ZYG11B – Protein zyg-11 homolog B, Homo sapiens

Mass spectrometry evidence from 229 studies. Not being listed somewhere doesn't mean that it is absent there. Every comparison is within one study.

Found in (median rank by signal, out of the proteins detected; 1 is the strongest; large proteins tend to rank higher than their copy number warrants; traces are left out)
* blastocyst — no. 1500 of 5800 (1 study)
* skeletal muscle fibers — no. 1100 of 2400 (1 study)
* white matter — no. 2000 of 6900 (1 study)
* HEK293T cells (Homo sapiens with Severe acute respiratory syndrome coronavirus 2) — no. 2000 of 5200 (1 study)
* D283 Med cells — no. 2900 of 9600 (1 study)
* LM3 cells — no. 2200 of 5300 (1 study)
* Flp-In 293 cells — no. 2800 of 7700 (1 study)
* brain organoids (Homo sapiens with Oropouche virus) — no. 2300 of 5200 (1 study)
* Merkel cell carcinoma xenograft tumor (Homo sapiens with Mus musculus) — no. 3400 of 11000 (1 study)
* HFFF2 cells (Homo sapiens with Human betaherpesvirus 5) — no. 2700 of 6800 (1 study)
* hippocampal graft (Homo sapiens with Mus musculus) — no. 3100 of 7600 (1 study)
* DLD-1 cells — no. 3200 of 7800 (4 studies, 2700 to 5300)
* iPSC-derived neuronal cells — no. 3200 of 7600 (1 study)
* MCF7 and T47D cells — no. 3200 of 7400 (1 study)
* cerebellum — no. 2300 of 3800 (2 studies, 2000 to 2600)
* iPSC-derived neural cells — no. 3400 of 8300 (1 study)
* iPSC-derived cortical neurons — no. 2500 of 4600 (1 study)
* kidney — no. 3000 of 6400 (1 study)
* LM2 cells — no. 3200 of 7400 (1 study)
* breast — no. 3200 of 7300 (1 study)
* HEK293 Flp-In cells — no. 3600 of 8400 (1 study)
* HFFF2 cells — no. 3200 of 6700 (1 study)
* SaOS-2 cells — no. 3400 of 7000 (1 study)
* parietal cortex — no. 2500 of 3700 (1 study)
* mesenchymal stem cells — no. 3200 of 6300 (1 study)
* lentoid bodies — no. 3800 of 8700 (1 study)
* premotor cortex — no. 2500 of 3700 (1 study)
* Kasumi-1 cells — no. 2700 of 4200 (1 study)
* 1321N1 cells — no. 4300 of 11000 (1 study)
* MCF10A cells — no. 3500 of 7200 (3 studies, 3500 to 5700)
* K029A cells — no. 3300 of 6300 (1 study)
* THP-1 macrophages (Homo sapiens with Vaccinia virus) — no. 3500 of 7200 (1 study)
* cortical organoids — no. 3200 of 6100 (1 study)
* skeletal muscle — no. 2900 of 4900 (2 studies, 2500 to 3300)
* K562 cells — no. 3500 of 6700 (10 studies, middle half 2900 to 4600)
* differentiated neural progenitor cells — no. 3300 of 5900 (1 study)
* cancer cell lines — no. 3600 of 6600 (1 study)
* iPSC-derived cardiomyocytes — no. 4600 of 11000 (1 study)
* temporal cortex — no. 3200 of 5300 (1 study)
* iPSC-derived dopaminergic neurons — no. 4100 of 8800 (1 study)
* cancer-associated fibroblasts — no. 3500 of 6400 (1 study)
* frontal cortex — no. 3200 of 5300 (2 studies, 2500 to 3800)
* THP-1 macrophages — no. 3500 of 6300 (2 studies, 3200 to 3800)
* OV81.2 cells — no. 3800 of 7200 (1 study)
* NCI-H929 cells — no. 4200 of 8500 (1 study)
* iPSC-derived neurons — no. 3900 of 7500 (4 studies, 3700 to 4400)
* heart left ventricle — no. 3400 of 5500 (3 studies, 2000 to 4800)
* induced neurons — no. 4000 of 7600 (3 studies, 3200 to 5300)
* SK-BR-3 cells — no. 3400 of 5600 (1 study)
* SUM159PT cells — no. 3400 of 5600 (1 study)
* MDA-MB-468 cells — no. 3800 of 6700 (3 studies, 2600 to 4900)
* prefrontal cortex — no. 4300 of 8500 (1 study)
* T47D cells — no. 3500 of 5600 (1 study)
* A375 cells — no. 3700 of 6200 (3 studies, 2800 to 3900)
* LS180 cells — no. 4900 of 11000 (1 study)
* Hs 578T cells — no. 3500 of 5500 (1 study)
* HFFF-TERT fibroblasts — no. 3900 of 6900 (2 studies, 2400 to 5400)
* HFFF-TERT fibroblasts (Homo sapiens with human cytomegalovirus) — no. 4000 of 7300 (1 study)
* TT cells — no. 4300 of 8100 (1 study)
* MDA-MB-231-LM2 cells — no. 3600 of 5600 (1 study)
* HEK293 cells — no. 4200 of 7700 (19 studies, middle half 3900 to 4400)
* KYSE-270 cells — no. 4400 of 8300 (1 study)
* NT2-D1 cells — no. 3400 of 5000 (1 study)
* OCI-Ly1 cells — no. 4300 of 7900 (1 study)
* kidney tubular epithelial cells — no. 4600 of 9200 (1 study)
* 1BR3-hTERT cells — no. 4100 of 7400 (1 study)
* MEG-01 cells — no. 4200 of 7400 (1 study)
* fibroblasts — no. 4200 of 7500 (2 studies)
* Ewing sarcoma cells — no. 4200 of 7300 (1 study)
* PSN1 cells — no. 4600 of 8900 (1 study)
* induced pluripotent stem cells — no. 4400 of 8000 (6 studies, 2800 to 5300)
* HCCLM3 cells — no. 3700 of 5800 (1 study)
* BT-474 cells — no. 4400 of 8000 (2 studies, 3100 to 5700)
* PC-3 cells — no. 4300 of 7500 (3 studies, 4200 to 5700)
* cerebral organoids — no. 4200 of 7200 (4 studies, 1900 to 5200)
* MEL202 R625G-DEG cells — no. 4400 of 7900 (1 study)
* Caco-2 cells — no. 4200 of 7100 (2 studies, 3300 to 5000)
* trophectoderm-like cells — no. 4600 of 8600 (1 study)
* HAP1 cells — no. 4300 of 7600 (5 studies, 3400 to 5100)
* hTERT RPE-1 cells — no. 4200 of 7100 (1 study)
* HFFF-TERT fibroblasts (Homo sapiens with Vaccinia virus) — no. 4100 of 6900 (2 studies, 2800 to 5400)
* H460 cells — no. 4000 of 6500 (1 study)
* cerebral cortex — no. 3700 of 5600 (3 studies, 2100 to 4100)
* MV4-11 cells — no. 4600 of 8400 (2 studies, 4500 to 4600)
* HEK293T cells — no. 4200 of 7300 (13 studies, middle half 2900 to 4600)
* SH-SY5Y cells — no. 4600 of 8400 (9 studies, middle half 4300 to 4800)
* foreskin fibroblasts — no. 4300 of 7200 (1 study)
* fibroblasts (Homo sapiens with Murine respirovirus) — no. 4300 of 7300 (1 study)
* SW480 cells — no. 4600 of 8200 (4 studies, 4200 to 5700)
* glioblastoma cells — no. 4700 of 8700 (2 studies, 4600 to 4900)
* SK-MEL-28 cells — no. 5300 of 11000 (1 study)
* THP-1 cells — no. 3900 of 5900 (1 study)
* embryonic stem cells — no. 4900 of 9000 (3 studies, 4300 to 5600)
* dermal microvascular endothelial cells — no. 4100 of 6500 (1 study)
* cultured cancer cells — no. 4700 of 8300 (1 study)
* RCC4 cells — no. 4100 of 6300 (1 study)
* retinal pigment epithelium — no. 4400 of 7100 (1 study)
* GAMG cells — no. 4400 of 7400 (1 study)
* pancreatic cancer cells — no. 4400 of 7000 (2 studies, 3700 to 5100)
* MIA PaCa-2 cells — no. 4200 of 6500 (4 studies, 1800 to 5400)
* NALM-6 cells — no. 4700 of 8100 (1 study)
* HCT116 cells — no. 4600 of 7600 (8 studies, middle half 4300 to 4900)
* LNCaP cells — no. 4200 of 6300 (1 study)
* SK-N-BE(2) cells — no. 4600 of 7600 (1 study)
* RKO cells — no. 4300 of 6600 (4 studies, 3300 to 5100)
* SW620 cells — no. 4700 of 7900 (1 study)
* TEX cells — no. 4300 of 6800 (1 study)
* soleus muscle — no. 4000 of 5800 (1 study)
* NCI-H1975 cells — no. 4700 of 7900 (1 study)
* LPS141 cells — no. 4300 of 6600 (1 study)
* RC-K8 cells — no. 4700 of 7800 (1 study)
* JJN-3 cells — no. 4900 of 8400 (1 study)
* melanoma cells — no. 4600 of 7400 (1 study)
* SK-MEL-2 cells — no. 4800 of 8000 (1 study)
* HUVEC — no. 4800 of 7900 (2 studies, 4400 to 5100)
* MCF7 cells — no. 4600 of 7300 (5 studies, 3800 to 5300)
* IMR-90 cells — no. 4700 of 7500 (1 study)
* embryoid bodies — no. 4600 of 7200 (1 study)
* SEM cells — no. 4900 of 8100 (1 study)
* A549 cells — no. 4900 of 8000 (6 studies, 4000 to 5500)
* BLM cells — no. 4800 of 7700 (1 study)
* iPSC-derived astrocytes (Homo sapiens with JC polyomavirus) — no. 4800 of 7600 (1 study)
* Jurkat cells — no. 5000 of 8400 (2 studies, 4100 to 6000)
* PANC-1 cells — no. 5100 of 8600 (1 study)
* colorectal cancer organoids — no. 4400 of 6400 (1 study)
* WM239A cells — no. 4700 of 7200 (1 study)
* U937 cells — no. 4700 of 7300 (1 study)
* LX-2 cells — no. 4700 of 7300 (2 studies, 4400 to 5100)
* A673 cells — no. 4400 of 6300 (1 study)
* HMC3 cells — no. 5100 of 8200 (1 study)
* OECM-1 cells — no. 4600 of 6700 (1 study)
* Huh7 cells — no. 5700 of 10000 (2 studies, 5600 to 5900)
* MDA-MB-231 cells — no. 4900 of 7700 (7 studies, 2300 to 5400)
* SK-MEL-147 cells — no. 5000 of 8000 (1 study)
* TIG-3 cells — no. 4600 of 6700 (1 study)
* Flp-In T-REx 293 cells — no. 5200 of 8300 (1 study)
* U-87 MG cells — no. 4900 of 7400 (1 study)
* A-498 cells — no. 4900 of 7400 (1 study)
* LNCaP AI cells — no. 4700 of 6700 (1 study)
* COR-L24 cells — no. 5300 of 8500 (1 study)
* T-REx-293 cells — no. 4800 of 7100 (2 studies, 3500 to 6100)
* Caco-2 cells (Homo sapiens with Severe acute respiratory syndrome coronavirus 2) — no. 4900 of 7400 (1 study)
* GSC456 glioblastoma stem cells — no. 4800 of 7000 (1 study)
* U2OS cells — no. 5100 of 7700 (4 studies, 4400 to 5700)
* placenta barrier model — no. 5000 of 7200 (1 study)
* ARPE-19 cells — no. 5400 of 8300 (1 study)
* HepG2 cells — no. 5500 of 8500 (3 studies, 5300 to 6000)
* Calu-3 cells (Homo sapiens with Severe acute respiratory syndrome coronavirus 2) — no. 5200 of 7400 (1 study)
* HT-1080 cells — no. 5600 of 8500 (2 studies, 5500 to 5600)
* medulloblastoma — no. 5500 of 8200 (1 study)
* MM.1S cells — no. 5500 of 8300 (1 study)
* lymphoma cell lines — no. 5800 of 9100 (1 study)
* medulloblastoma tumor — no. 5500 of 8300 (1 study)
* SNU-C5 cells — no. 5500 of 8000 (1 study)
* SNU-C5 cells (Homo sapiens with Escherichia coli) — no. 5900 of 9100 (1 study)
* KCNR cells — no. 5700 of 8700 (1 study)
* A431 cells — no. 5500 of 7900 (1 study)
* NCI-H2030 cells — no. 5500 of 7900 (1 study)
* SU.86.86 cells — no. 5500 of 7900 (1 study)
* Mast97 cells — no. 6100 of 8700 (1 study)
* NCI-H660 cells — no. 6300 of 9500 (1 study)

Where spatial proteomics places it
* cytosol — HEK293 cells, SGBS adipocytes, SGBS preadipocytes
* cytosol, including cytoskeleton — HCC827 cells, MCF7 cells

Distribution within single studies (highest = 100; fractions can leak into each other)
* MDA-MB-157 cells 100, T47D cells 73, CAL-51 cells 69, HCC1143 cells 68, down to BT-20 cells 49
* TT cells 100, KYSE-270 cells 89, COR-L24 cells 66, SU.86.86 cells 42
* HEK293T cells 100, HCT116 cells 72, RPE1 cells 62, U2OS cells 56
* fractions of neural stem cells: cytosol 100, whole 82, nucleus 30

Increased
* ITM2B knockdown vs control — migrasomes purified from human 786-O renal carcinoma cells — 1.6x (n=3)
* SARS-CoV-2 infection (24 h) vs mock — human Calu-3 cells — 1.7x (n=3)
* differentiated cells vs stem cells — differentiated epithelial cells of human colon organoids grown in vitro vs stem cells of human colon organoids grown in vitro — 1.9x (n=3)
* cortical organoids (IDMA medium) vs undifferentiated iPSCs — 10-week cortical organoids differentiated from human induced pluripotent stem cells vs human induced pluripotent stem cells (UCLiOO017-A-1 line) — 1.9x (n=3)
* rosiglitazone vs solvent control — adipocytes differentiated in culture from stromal vascular fraction cells of human subcutaneous adipose tissue — 1.5x (n=7)
* MLN4924 (2 µM, 24 h) vs DMSO — human HEK293T cells — 1.9x (n=3)
* MG132 (from 2 h after infection) vs no MG132, in vaccinia virus infection at 12 h — human HFFF-TERT fibroblasts — 1.3x (n=3)
* Ngn2-induced neurons (18 days) vs hiPSCs — human hiPSC-derived Ngn2-induced neurons vs human hiPSCs — 2.9x (n=2)
* day 2 vs day 0 of neuronal differentiation — H9 human embryonic stem cells differentiating into induced neurons by NGN2 induction — 1.3x (n=2)
* day 12 vs day 0 of neuronal differentiation — H9 human embryonic stem cells differentiating into induced neurons by NGN2 induction — 1.3x (n=2)
* day 40 neurons vs undifferentiated iPSCs — human iPSC-derived NGN2-induced glial-free excitatory neurons (igNeurons) differentiated from iPSCs — 1.8x (n=3)
* day 7 of neuronal induction vs undifferentiated iPSCs — human iPSC-derived cells carrying doxycycline-inducible NGN2, cultured feeder-free — 1.5x (n=3)
* day 21 of neuronal differentiation vs undifferentiated iPSCs — human KOLF2.1J iPSCs differentiated into neurons in culture — 1.6x (n=5)
* day 28 of neuronal differentiation vs undifferentiated iPSCs — human KOLF2.1J iPSCs differentiated into neurons in culture — 1.9x (n=5)
* long-term estrogen-deprived (LTED) cells in their own estrogen-free medium vs parental cells in normal medium — human MCF7 breast cancer cells — 1.6x (n=3)
* long-term estrogen deprivation vs parental regular medium — human MCF7 breast cancer cells — 1.7x (n=3)
* rosiglitazone vs DMSO (4 days) — in vitro differentiated human SGBS adipocytes — 1.5x (n=4)
* 10 µM TBBPS vs DMSO (4 days) — in vitro differentiated human SGBS adipocytes — 1.8x (n=4)
* 10 µM TCBPS vs DMSO (4 days) — in vitro differentiated human SGBS adipocytes — 1.6x (n=4)
* rosiglitazone vs DMSO (8 days) — in vitro differentiated human SGBS adipocytes — 1.5x (n=3); this study has 2 more such comparisons
* Semliki Forest virus infection vs mock — human THP-1 cells — 1.9x (n=4)

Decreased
* PTGES3 CRISPRi knockdown vs control sgRNA — human 22Rv1 prostate cancer cells expressing CRISPRi — 1.7x (n=3)
* osteogenic induction for 14 days vs growth medium (day 0), mock control cells — human ASC/TERT1 adipose-derived mesenchymal stem cells carrying an empty vector — 1.9x (n=3)
* c9+FTLD-TDP vs healthy control — brain tissue from human donors — 1.6x (n=10)
* triple-negative breast tumor vs matched adjacent non-tumor tissue — surgically resected breast tissue from patients with triple-negative breast cancer — 2x (n=9)
* MRPS27 knockout vs wild type — human HEK293 cells — 1.8x (n=4)
* hypoxia (1% O2, 1 week) vs normoxia (21% O2) — human HEK293 wild-type cells — 2.1x (n=3)
* MVA infection (12 h) vs mock-infected — human HFFF-TERT telomerase-immortalised foreskin fibroblasts — 1.5x (n=2)
* MVA infection with cytosine arabinoside (18 h) vs mock-infected — human HFFF-TERT telomerase-immortalised foreskin fibroblasts — 1.5x (n=2)
* DMAG-17 (3 days) vs untreated — proliferative early-passage human IMR90 lung fibroblasts — 1.7x (n=3)
* day 60 vs day 5 of maturation, cTnC D65A mutant — human iPSC-derived cardiomyocytes — 3.2x (n=3)
* activation for 6 h vs unstimulated — human Jurkat T cells — 2.4x (n=3)
* activation for 18 h vs unstimulated — human Jurkat T cells — 2.2x (n=3)
* 500 nM brequinar (7 days) vs DMSO — human PaTu-8902 pancreatic cancer cells — 1.3x (n=3)
* differentiation for 10 days vs undifferentiated, wild type — human SH-SY5Y neuroblastoma cells — 1.6x (n=3)
* MVA infection with cytosine arabinoside (12 h) vs mock-infected (12 h) — PMA-differentiated human THP-1 macrophages — 1.3x (n=2)

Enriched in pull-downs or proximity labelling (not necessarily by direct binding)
* CLN3-HA pull-down in complete medium vs control pull-down — anti-HA immunoprecipitates from human ARPE19 cells with doxycycline-inducible CLN3-HA — quantified only in CLN3 basal (n=3)
* ubiquitin pull-down vs empty beads — Strep-Tactin pull-downs from human HEK293T cell lysate — quantified only in ubiquitin (n=3)
* FLAG-STREP-Elongin-C/MYC-Elongin-B pull-down vs FLAG-STREP empty vector pull-down — anti-FLAG/STREP affinity purifications from human HEK293T cells — quantified only in Elongin-C bait (n=3)

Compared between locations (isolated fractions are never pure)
* nucleus vs cytosol, resting cells — Homo sapiens CD4+ T cells — 1.9x lower (n=3)
* membrane/organelle fraction vs cytosol, resting cells — Homo sapiens CD4+ T cells — 1.8x lower (n=3)
* hiPS cells vs HEK293 cells, both carrying inducible KRAB-dCas9 — Homo sapiens — 8.6x lower (n=3)
* nucleus vs whole cell input — human neural stem cells — 2.7x lower (n=4)
* nucleus vs cytosol — human neural stem cells — 2.8x lower (n=4)